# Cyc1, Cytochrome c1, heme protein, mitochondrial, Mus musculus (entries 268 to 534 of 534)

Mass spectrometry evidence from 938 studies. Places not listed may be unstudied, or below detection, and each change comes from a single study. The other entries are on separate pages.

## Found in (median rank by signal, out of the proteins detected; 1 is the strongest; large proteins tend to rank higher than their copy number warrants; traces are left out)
* 1-cell embryo — no. 780 of 2000 (2 studies, 580 to 970)
* macrophages — no. 1300 of 5500 (2 studies, 910 to 1700)
* bone marrow-derived macrophages — no. 1100 of 3600 (13 studies, middle half 920 to 1600)
* activated splenocytes — no. 1300 of 5000 (1 study)
* sublingual gland — no. 1100 of 3900 (1 study)
* EpH4 cells — no. 760 of 1800 (1 study)
* abscess interface (Mus musculus with Staphylococcus aureus) — no. 840 of 2200 (1 study)
* cardiac endothelial cells — no. 830 of 2100 (1 study)
* MutuDC cells — no. 1500 of 6400 (1 study)
* bEnd.3 cells — no. 1300 of 5300 (2 studies, 1100 to 1600)
* suprachiasmatic nucleus — no. 700 of 1500 (1 study)
* activated B cells — no. 1600 of 7800 (2 studies, 670 to 2500)
* naive CD8+ T cells — no. 1200 of 4700 (2 studies, 1200 to 1300)
* E0771 cells — no. 1400 of 6000 (1 study)
* peritoneal exudate cells — no. 1300 of 4700 (1 study)
* B16-F10 cells — no. 1600 of 7400 (1 study)
* alveolar type 2 cells — no. 1200 of 3700 (1 study)
* lung neutrophils — no. 1200 of 4000 (2 studies, 760 to 1600)
* CLU177 cells — no. 1200 of 4100 (1 study)
* Paneth cells — no. 1300 of 4600 (1 study)
* lung tumor-derived cells — no. 870 of 2000 (1 study)
* NSC-34 cells — no. 1500 of 6300 (1 study)
* liver endothelial cells — no. 1200 of 4100 (1 study)
* spleen T cells — no. 1100 of 3300 (1 study)
* glomeruli — no. 1900 of 9700 (1 study)
* RAW264.7 cells (Mus musculus with Streptococcus suis) — no. 1000 of 2800 (1 study)
* bone marrow-derived macrophages (Mus musculus with Mycobacterium avium) — no. 930 of 2100 (1 study)
* ear dermis — no. 890 of 2000 (1 study)
* iKras PDAC cells — no. 1400 of 5100 (1 study)
* AML12 cells — no. 1300 of 4100 (3 studies, 1000 to 1700)
* γδT17 cells — no. 1600 of 6100 (1 study)
* LLC cells — no. 1500 of 5500 (1 study)
* TtT/GF cells — no. 920 of 2000 (1 study)
* cortical GFP-negative cells — no. 1300 of 3900 (2 studies, 1100 to 1500)
* skin fibroblasts — no. 1500 of 5400 (1 study)
* Paneth cells (Mus musculus with Salmonella enterica) — no. 1400 of 4600 (1 study)
* blood myeloid cells — no. 1600 of 6000 (1 study)
* cecal submucosal edema — no. 960 of 2100 (1 study)
* lung fibroblasts — no. 1800 of 7100 (1 study)
* lymph node T cells — no. 1800 of 7000 (1 study)
* hepatocellular carcinoma tumor — no. 730 of 1100 (1 study)
* peritoneal mast cells — no. 1500 of 4700 (1 study)
* LSK hematopoietic stem and progenitor cells — no. 860 of 1500 (1 study)
* bone marrow neutrophils — no. 1400 of 4000 (3 studies, 1300 to 2300)
* kidney abscess (Mus musculus with Staphylococcus aureus) — no. 1000 of 2100 (1 study)
* embryo head — no. 1900 of 7400 (1 study)
* B16 cells — no. 1700 of 5600 (1 study)
* MPC3 cells — no. 1100 of 2500 (1 study)
* tenocytes — no. 1800 of 6200 (1 study)
* immortalized bone marrow-derived macrophages — no. 1600 of 4800 (4 studies, 540 to 2600)
* cortical thymic epithelial cells — no. 1300 of 2900 (1 study)
* activated CD4+ T cells — no. 1600 of 4600 (2 studies, 1400 to 1800)
* mini-oocytes — no. 1800 of 6000 (1 study)
* peripheral nerve — no. 1300 of 2900 (1 study)
* full-grown oocytes — no. 1300 of 3200 (2 studies, 1000 to 1700)
* preMegE bone marrow progenitors — no. 1600 of 4200 (1 study)
* Pfa1 cells — no. 1600 of 4100 (1 study)
* lineage-negative bone marrow cells — no. 1600 of 4000 (1 study)
* T-cell blasts — no. 1600 of 4100 (1 study)
* pancreatic ductal adenocarcinoma xenograft (Homo sapiens with Mus musculus) — no. 1300 of 2800 (1 study)
* ML-1 cells — no. 2100 of 7000 (1 study)
* RIL-175 cells — no. 1100 of 1900 (1 study)
* neocortex — no. 2000 of 5100 (1 study)
* MH22a cells — no. 2200 of 6300 (1 study)
* activated T cells — no. 1300 of 2300 (1 study)
* naive CD4+ T cells — no. 1700 of 3800 (3 studies, 700 to 2300)
* Hoxb8-FL cells — no. 1400 of 2600 (1 study)
* urine — no. 1300 of 2000 (1 study)
* cortical astrocytes — no. 1800 of 3900 (2 studies, 690 to 2900)
* pericytes — no. 2000 of 5000 (1 study)
* N9 microglia — no. 2300 of 6300 (1 study)
* Th2 cells — no. 2600 of 7200 (2 studies, 1600 to 3500)
* hepatoma cells — no. 3000 of 8600 (1 study)
* podocytes — no. 2400 of 5500 (2 studies, 600 to 4100)
* synovial fluid cells — no. 1800 of 3100 (1 study)
* blood basophils — no. 2500 of 3700 (1 study)
* inhibitory forebrain neurons — no. 2600 of 3800 (1 study)

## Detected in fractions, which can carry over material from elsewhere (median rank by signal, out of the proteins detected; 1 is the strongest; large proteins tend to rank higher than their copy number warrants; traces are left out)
* prefrontal cortex, synaptic membranes — no. 35 of 3100 (1 study)
* brown adipocytes, mitochondria — no. 47 of 3200 (1 study)
* heart, membranes — no. 52 of 3800 (2 studies, 31 to 72)
* heart, integral membranes — no. 38 of 1100 (1 study)
* heart, mitochondria — no. 39 of 890 (15 studies, middle half 35 to 53)
* brown adipose tissue, mitochondria — no. 44 of 1100 (7 studies, 32 to 83)
* brain, mitochondria — no. 65 of 2400 (3 studies, 24 to 95)
* retina, membranes — no. 69 of 2600 (2 studies, 59 to 79)
* cerebellum, synaptic membranes — no. 74 of 3000 (1 study)
* kidney, extracted fraction — no. 67 of 2300 (1 study)
* kidney tubular epithelial cells, mitochondria — no. 52 of 1400 (1 study)
* striatum, synaptic mitochondria — no. 48 of 1000 (1 study)
* hippocampus, synaptic membranes — no. 87 of 2900 (1 study)
* skeletal muscle, integral membranes — no. 56 of 1100 (1 study)
* hippocampus, synaptosomes — no. 110 of 3900 (6 studies, 44 to 760)
* striatum, synaptic membranes — no. 90 of 2700 (2 studies, 30 to 150)
* skeletal muscle, mitochondria — no. 34 of 340 (3 studies, 31 to 49)
* kidney, mitochondria — no. 66 of 1100 (2 studies, 59 to 72)
* skeletal muscle, soluble fraction — no. 120 of 3100 (1 study)
* kidney, nuclear extract — no. 210 of 7200 (1 study)
* synaptosomes — no. 120 of 2300 (2 studies, 110 to 130)
* kidney, integral membranes — no. 110 of 1700 (1 study)
* spleen, integral membranes — no. 120 of 2200 (1 study)
* bone marrow, membranes — no. 250 of 8500 (1 study)
* hippocampus, autophagic vesicles — no. 120 of 1800 (1 study)
* heart, amyloid fibrils — no. 50 of 310 (1 study)
* liver, mitochondria — no. 120 of 1600 (9 studies, middle half 91 to 240)
* liver, membranes — no. 170 of 3500 (1 study)
* cerebellar neurons, axons — no. 100 of 1100 (1 study)
* intestine, integral membranes — no. 140 of 1900 (1 study)
* skeletal muscle, myofibrillar fraction — no. 110 of 1100 (1 study)
* intestinal organoids, mitochondria — no. 180 of 2700 (1 study)
* liver, nuclear extract — no. 300 of 6500 (1 study)
* hippocampus, P2 membrane fraction — no. 200 of 2900 (1 study)
* brain, synaptoneurosomes — no. 240 of 4300 (1 study)
* striatum, synaptosomes — no. 250 of 4300 (2 studies, 120 to 380)
* GT1-7 cells, mitochondria — no. 230 of 3400 (1 study)
* C2C12 cells, nucleus — no. 300 of 5800 (1 study)
* liver, cytoplasm — no. 320 of 6600 (1 study)
* GT1-7 cells, light organelle pellet — no. 230 of 3500 (1 study)
* brain, membranes — no. 260 of 3900 (3 studies, 90 to 300)
* forebrain, integral membranes — no. 180 of 1900 (1 study)
* cerebral cortex, synaptoneurosomes — no. 310 of 5500 (2 studies, 140 to 480)
* neocortex, polysomes — no. 180 of 2000 (1 study)
* brain and spinal cord, myelin — no. 280 of 4400 (1 study)
* striatum synaptosomes, synaptosomes — no. 220 of 2500 (1 study)
* cerebral cortex, synaptosomes — no. 370 of 6400 (2 studies, 120 to 620)
* frontal cortex, synaptosomes — no. 260 of 3000 (1 study)
* urinary bladder, integral membranes — no. 200 of 1800 (1 study)
* lung, integral membranes — no. 230 of 2200 (1 study)
* brain, synaptosomes — no. 220 of 1800 (1 study)
* hippocampus, FACS-sorted mossy fiber synaptosomes — no. 250 of 2400 (1 study)
* embryonic stem cells, nucleus — no. 430 of 6700 (1 study)
* cortical neuron soma, soma — no. 420 of 5800 (1 study)
* inferior colliculus, synaptosome-enriched P2 fraction — no. 380 of 4700 (1 study)
* brain, synaptic vesicles — no. 310 of 3100 (1 study)
* brain, extracellular vesicles — no. 230 of 1700 (4 studies, 150 to 1100)
* cortical neurons, axons — no. 200 of 1100 (1 study)
* brain, myelin — no. 150 of 640 (3 studies, 120 to 160)
* skeletal muscle, insoluble fraction — no. 260 of 1800 (1 study)
* adipocytes, extracellular vesicles — no. 260 of 1800 (1 study)
* retina photoreceptor segments, photoreceptor segments — no. 360 of 3000 (1 study)
* sciatic nerve, myelin — no. 210 of 1000 (1 study)
* brain microvessels, microvascular fragments — no. 640 of 9100 (1 study)
* spinal cord, insoluble fraction — no. 410 of 3800 (1 study)
* cortical neuron neurites, neurites — no. 460 of 4500 (1 study)
* hepatic stellate cells, membranes — no. 430 of 3900 (1 study)
* B16-F10 cells, protein aggregates — no. 270 of 1400 (1 study)
* cerebral cortex, synaptic membranes — no. 250 of 1100 (1 study)
* gastrocnemius muscle, soluble fraction — no. 510 of 4300 (1 study)
* cerebral cortex, synaptic fraction — no. 330 of 1700 (1 study)
* cerebral cortex, cytosol — no. 790 of 8200 (1 study)
* heart, decellularized extracellular matrix — no. 470 of 2600 (1 study)
* embryonic fibroblasts, membranes — no. 580 of 3700 (1 study)
* lung, nuclear extract — no. 830 of 7400 (1 study)
* tail tendon, soluble fraction — no. 490 of 2600 (1 study)
* neocortex, 80S ribosomes — no. 460 of 2200 (1 study)
* primary hepatocytes, insoluble fraction — no. 460 of 2200 (1 study)
* gonadal white adipocytes, culture medium — no. 890 of 6900 (1 study)
* RAW264.7 cells, phagosomes — no. 570 of 2800 (1 study)
* mesothelial cells, membranes — no. 950 of 6000 (1 study)
* iKras PDAC cells, OOPS organic phase — no. 650 of 2800 (1 study)
* small intestinal epithelial cells, membranes — no. 1000 of 6400 (1 study)
* pancreas, soluble fraction — no. 820 of 4000 (1 study)
* heart left ventricle, soluble fraction — no. 870 of 3800 (1 study)
* brain, pericentric heterochromatin — no. 760 of 2800 (1 study)
* lung, extracellular vesicles — no. 790 of 2600 (1 study)
* stem cells, chromatin — no. 1100 of 4300 (1 study)
* embryonic stem cells, nuclear extract — no. 1100 of 3800 (1 study)
* pluripotent stem cells, chromatin — no. 1400 of 5600 (1 study)
* C2C12 cells, cytoplasm — no. 2000 of 6900 (1 study)

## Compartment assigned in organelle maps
* mitochondrion — cortical neurons, kidney, liver, tibialis anterior muscle, E14TG2a cells, RAW264.7 cells

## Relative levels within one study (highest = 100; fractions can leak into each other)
* heart mitochondria 100, brown adipose tissue mitochondria 93, kidney mitochondria 35, liver mitochondria 32
* right ventricle 100, left ventricle 52, right atrium 42, left atrium 41
* heart 100, skeletal muscle 49, kidney 47, cerebellum 44, down to spleen 26
* kidney 100, lung 33, thymus 10, spleen 9
* heart 100, skeletal muscle 31, brain 26, stomach 18, down to small intestine 2
* dorsal spinal cord 100, dorsal root ganglion 28, sciatic nerve 20, paw skin 17
* fractions of neural stem cells: nucleus 100, whole 87, cytosol 35
* fractions of 4T1 cells: motile vesicles 100, 2800 g pellet 64, blebbisomes 57, large extracellular vesicles 11, down to small extracellular vesicles 1

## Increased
* splenic follicular B cells from mice, sorted and activated in culture with anti-IgM and IL-4 for 24 h | Myc knockout vs control | 1.7-fold (n=3)
* brain of C57BL/6J mice | 4 weeks vs 1 week of age | 2.7-fold (n=9)
* brown adipose tissue of mice | 12 weeks high-fat diet vs chow diet, in wild type | 1.3-fold (n=4)
* C2C12 mouse myoblast cells | Zbed6 knockout vs wild type | 1.5-fold
* mouse embryonic fibroblasts and early iPSC colonies during reprogramming with Yamanaka factors | CYLD-deficient vs wild-type, day 3 of reprogramming | 1.7-fold (n=3)
* mouse embryonic fibroblasts and early iPSC colonies during reprogramming with Yamanaka factors | CYLD-deficient vs wild-type, day 4 of reprogramming | 1.8-fold (n=3)
* gastrocnemius muscle of adult male mice | COX10 knockout vs wild type | 2-fold (n=3)
* mouse HL-1 cardiomyocyte cells | hypoxia (10% O2) 48 h vs normoxia | 1.8-fold (n=3)
* immortalized bone-marrow-derived macrophages from mice | extracellular lipid IVa vs extracellular Kdo2-lipid A (1 ng/mL, 24 h) | 2.4-fold (n=3)
* mini-gut organoids grown from mouse Lgr5+ intestinal stem cells in Matrigel | differentiated enterocyte-like state (Wnt inhibition with IWP-2) vs crypt-like state (Wnt stimulation with CHIR99021) | 1.7-fold (n=3)
* mini-gut organoids grown in Matrigel from mouse Lgr5+ intestinal stem cells | differentiated (Wnt inhibition, IWP-2) vs crypt-like (Wnt stimulation, CHIR99021) | 1.6-fold (n=3)
* kidney of C57BL/6J mice | 4 weeks vs 1 week of age | 2.9-fold (n=10)
* liver of male C57BL/6 mice | NPLC0393 vs no NPLC0393, both with CCl4 | 1.3-fold (n=3)
* liver of C57BL/6J mice | 4 weeks vs 1 week of age | 1.7-fold (n=10)
* cytoplasmic fraction of livers from 3-month-old C57BL/6 mice | p62 T352A knock-in vs p62 wild type, both with hepatocyte Atg7 knockout | 1.6-fold
* mouse embryonic fibroblast (MEF) cells | osmotic stress (sucrose 450 mosm/L, 24 h) vs control medium, both mock transfected | 1.9-fold (n=5)
* allograft tumors of mouse melanoma cells grown in C57BL/6 mice | Ndufs4 knockout vs non-targeting control | 1.5-fold (n=4)
* subcutaneous white adipose tissue of male C57BL/6J mice | cold (5 °C) vs thermoneutral (30 °C), 3 weeks | 5.3-fold (n=5)
* white adipose tissue of mice | 5% protein vs 20% protein diet, both high-carbohydrate, wild type | 2.5-fold (n=4)

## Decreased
* 3T3-L1 adipocytes differentiated in culture | Lactobacillus reuteri lysate vs untreated, day 8 of differentiation | 1.8-fold (n=4)
* single pre-implantation mouse embryos | L-carnitine vs none, both under mTOR inhibitor for 5 days | 1.6-fold (n=4)
* membrane fraction of bone marrow cells from INR leukemic mice co-cultured with bone marrow endothelial cells | Compound 27 Elovl1 inhibitor (7 days) vs vehicle | 1.9-fold (n=3)
* laser-microdissected brain tissue regions of mice | amyloid plaques of APPPS1-21 mice vs regions of non-transgenic littermates | 1.8-fold (n=6)
* mouse C2C12 myoblast cells | Psme3 siRNA vs control luciferase siRNA | 1.6-fold (n=2)
* CD8+ T cells from wild-type mice | CD3/CD28 stimulation for 48 h vs not stimulated, Foxk1 knockout | 2.3-fold (n=4)
* cerebellum of adult mice | insulin glargine vs vehicle, in Atm knockout | 1.7-fold (n=3)
* decellularized extracellular matrix of colon from mice | DSS colitis day 10 vs healthy | 2.5-fold (n=5)
* EpCAM+ colonic epithelial cells sorted from distal colon of C57BL/6 mice | wild-type C. rodentium-attached cells (6 dpi) vs uninfected | 1.5-fold (n=3)
* EpCAM+ colonic epithelial cells sorted from distal colon of C57BL/6 mice | CRM12 C. rodentium-attached cells (6 dpi) vs uninfected | 1.4-fold (n=3)
* in vitro activated cytotoxic T lymphocytes from mouse, maintained in IL-2 | Usp30 knockout vs wild type, IL-2 maintained | 4.6-fold (n=4)
* in vitro activated cytotoxic T lymphocytes from mouse, maintained in IL-2 | Usp30 knockout vs wild type, both restimulated with anti-CD3 for 4.5 h | 4.4-fold (n=4)
* in vitro activated cytotoxic T lymphocytes from mouse, maintained in IL-2 | Usp30 knockout vs wild type, both restimulated with anti-CD3 for 4.5 h plus cycloheximide | 5.2-fold (n=4)
* mouse E14Tg2a embryonic stem cells | serum/LIF steady state vs 2iL ground state | 2-fold (n=3)
* mouse E14Tg2a embryonic stem cells | epiblast-like stem cells (72 h) vs 2iL ground state | 1.6-fold (n=3)
* mouse E14Tg2a embryonic stem cells | 2iL to serum/LIF for 1 day vs 2iL | 1.8-fold (n=3)
* mouse E14Tg2a embryonic stem cells | 2iL to serum/LIF for 3 days vs 2iL | 1.7-fold (n=3)
* mouse E14Tg2a embryonic stem cells | 2iL to serum/LIF for 7 days vs 2iL | 2-fold (n=3)
* mouse EPP2 pancreatic cancer cells with doxycycline-induced Cas9 | Elp3 knockout vs control, both DMSO | 1.6-fold (n=5)
* mouse EPP2 pancreatic cancer cells with doxycycline-induced Cas9 | 50 nM rapamycin (40 h) vs DMSO in control cells | 1.6-fold (n=5)
* heart tissue of mice | heterozygous Chchd10 mutant knock-in vs wild type | 2.8-fold (n=4)
* NP-40 soluble fraction of left ventricles of 14-17 week old mice | Rbm20 P635L knock-in vs wild type | 1.3-fold (n=6)
* immortalized bone-marrow-derived macrophages from mice | extracellular Kdo2-lipid A (1 ng/mL, 24 h) vs untreated | 2.3-fold (n=3)
* immortalized bone-marrow-derived macrophages from mice | Pam3CSK4 priming then transfected Kdo2-lipid A vs untreated | 1.9-fold (n=3)
* intestinal epithelial cells isolated from the colon of mice | wild-type Citrobacter rodentium infection vs uninfected | 1.4-fold (n=2)
* kidney of adult mice | unilateral ureteral obstruction vs sham operation | 3.1-fold (n=5)
* Slc33a1 knockout KPK mouse lung cancer cells | Slc33a1 knockout with empty vector vs Slc33a1 cDNA add-back | 1.4-fold (n=3)
* whole lenses of postnatal day 30 C57BL/6J mice vs whole lenses of postnatal day 1 C57BL/6J mice | postnatal day 30 vs postnatal day 1, wild type | 1.7-fold (n=3)
* mitochondria isolated from liver of adult C3H/HeJ mice | DEN-induced tumor vs nontumor tissue of DEN-treated mice | 1.5-fold (n=9)
* liver of BALB/c nude mice | SEKI melanoma xenograft cachexia vs tumour-free controls, females | 1.3-fold (n=2)
* liver of male C57BL/6 mice | CCl4 vs olive oil control | 1.4-fold (n=3)
* cytoplasmic fraction of livers from 3-month-old C57BL/6 mice | hepatocyte-specific Atg7 knockout vs control | 2-fold
* cytoplasmic fraction of livers from 3-month-old C57BL/6 mice | hepatocyte Atg7 knockout with p62 S351A vs control | 1.9-fold
* mouse MH22a hepatoma cells | tirapazamine-resistant subline (kept in 5 µM tirapazamine) vs parental line | 1.4-fold (n=3)
* mouse NIH-3T3 fibroblasts | valinomycin vs vehicle | 1.9-fold (n=3)
* phagosomes isolated from RAW264.7 mouse macrophages | IFN-γ activation vs resting | 2.2-fold (n=3)
* right ventricle of mice | Pkp2 conditional knockout vs control | 2-fold (n=5)
* laser-microdissected type IIa fibers of soleus and tibialis anterior muscle from mice | homozygous R349P desmin knock-in vs wild type, type IIa fibers | 2.7-fold (n=3)

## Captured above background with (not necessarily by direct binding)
* APEX2 proximity-labelling streptavidin pull-downs from mouse C2C12 myoblasts | Twinkle-K320E-APEX2 vs empty vector | quantified only in K320E-APEX2 (n=3)
* BiCAP GFP-trap pull-downs of FAM134B1-Venus fragment complexes from C2C12 myotubes | doxycycline-induced V2 complementation vs no doxycycline | 2.8-fold (n=4)
* BiCAP GFP-trap pull-downs of FAM134B1-Venus fragment complexes from C2C12 myotubes | FAM134B1/FAM134B2 complex pull-down vs uninduced control | 3.4-fold (n=4)
* Strep-Tactin pull-downs from short-term expanded primary CD4+ T cells of mice | CD5-OST pull-down vs wild-type control pull-down, anti-CD3 and anti-CD4 stimulation for 30 s | 2.1-fold (n=3)
* biotin-labeled proteins enriched from mouse cerebellum after in vivo photo-proximity labeling with GRID2 nanobody Nb381-DBF and labeling reagent 2 | light irradiation (50 mA) vs 0 mA | 2-fold (n=2)
* affinity pull-downs from cultured mouse cells | wild-type bait pull-down vs control pull-down | quantified only in wild-type bait (n=3)
* affinity pull-downs from cultured mouse cells | TUBA4A pull-down vs GFP alone | quantified only in TUBA4A bait (n=8)
* antibody-guided proximity-labeling pull-downs from mouse RAW264.7 macrophage cells | SSBP1 antibody vs PABPC1 antibody | 3.2-fold (n=3)
* Cplx4 peptide affinity purifications from detergent extracts of adult mouse retina | wild-type Cplx4 peptide pull-down vs SNARE-binding-deficient mutant Cplx4 peptide pull-down | 2.1-fold (n=6, technical repeats)
* sciatic nerve axoplasm of mice, pulled down with biotinylated RNA | B2 SINE 3' fragment RNA pull-down vs biotin-only pull-down | 2.3-fold (n=3)

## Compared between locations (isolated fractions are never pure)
* Mus musculus 4T1 cells | big EVs vs small EVs | quantified only in big EVs (n=3)
* extracellular vesicles from mouse 4T1 breast cancer cells | MoVes vs small EVs | 240-fold higher (n=3)
* extracellular vesicles from mouse 4T1 breast cancer cells | MoVes vs large EVs | 7.9-fold higher (n=3)
* Mus musculus brain | MDVs vs parental mitochondria, PINK1 wild-type | 2.4-fold lower (n=3)
* Mus musculus | dorsal spinal cord vs dorsal root ganglia | 3.6-fold higher (n=6)
* Mus musculus | heart vs skeletal muscle | 1.9-fold higher (n=4)
* laser-capture microdissected regions of mouse small intestine | crypt region (Paneth cell-enriched) vs villi | 1.7-fold lower (n=3)
* Mus musculus | kidney vs brain | 1.5-fold higher (n=2)
* Mus musculus mitochondria | liver vs heart | 3-fold lower (n=5)
* Mus musculus | lung vs kidney | 3.5-fold lower (n=3)
* Mus musculus | mesangial cells vs endothelial cells | 1.8-fold higher (n=5)
* mouse neural stem cells | nucleus vs cytosol | 2.2-fold higher (n=4)
* Mus musculus | podocytes vs endothelial cells | 1.5-fold higher (n=5)
* Mus musculus | preCFU-E vs preMegE, both wild type | 1.9-fold higher (n=3)
* Mus musculus | outer nuclear layer vs photoreceptor segments, in control mice | 11-fold lower (n=6)
* heart tissue of mice | right atrium vs right ventricle | 2.4-fold lower (n=3)
* myosin-heavy-chain-immunolabeled, laser-microdissected skeletal muscle fibers from soleus and tibialis anterior of wild-type mice | type IIx vs type IIb fibers | 1.6-fold higher (n=13)
* Mus musculus | epithelial cell-enriched fraction vs whole jejunum tissue | 1.7-fold higher (n=9)
* Mus musculus T-cell blasts | TIS vs parental cell lysate | 2.4-fold lower (n=3)
* Mus musculus T-cell blasts | exosomes vs parental cell lysate | 4.2-fold lower (n=3)
* Mus musculus T-cell blasts | TIS vs parental cell lysate | 3.6-fold lower (n=3)
* Mus musculus T-cell blasts | exosomes vs parental cell lysate | 4-fold lower (n=3)

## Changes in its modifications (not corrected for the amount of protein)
* Y174 phosphotyrosine (Q9D0M3): mouse NMuMG mammary epithelial cells stably expressing the indicated construct | Fgfr2 lacking exon 18 vs full-length Fgfr2 | 1.8-fold higher (n=3)